Title: Arabidopsis thaliana FAD2 Delta(12)-fatty-acid desaturase

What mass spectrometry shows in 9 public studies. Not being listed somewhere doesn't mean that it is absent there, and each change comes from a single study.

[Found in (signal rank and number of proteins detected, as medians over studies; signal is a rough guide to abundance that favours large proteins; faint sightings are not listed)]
embryo | rank 1100 of 1900 (1 study)
root | rank 3400 of 7100 (4 studies, 2300 to 4800)
shoot | rank 3600 of 5300 (2 studies, 2800 to 4300)
whole plant | rank 5800 of 10000 (1 study)

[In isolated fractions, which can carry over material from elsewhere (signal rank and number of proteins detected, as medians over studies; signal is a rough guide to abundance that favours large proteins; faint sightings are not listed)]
inflorescence, nuclei-enriched extract | rank 800 of 3200 (1 study)

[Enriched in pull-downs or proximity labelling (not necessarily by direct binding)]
streptavidin pull-downs from roots of Arabidopsis thaliana seedlings fed biotin | CASP1-TurboID vs plasma membrane TurboID (SYP122) | 4.6-fold (n=3)

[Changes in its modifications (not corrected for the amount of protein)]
K28 ubiquitination (K-ε-GG) (P46313): 10-day-old Arabidopsis thaliana seedlings | dexamethasone (10 µM, 6 h, VND7 induction) vs mock, in VND7-VP16-GR line | 1.7-fold higher (n=4)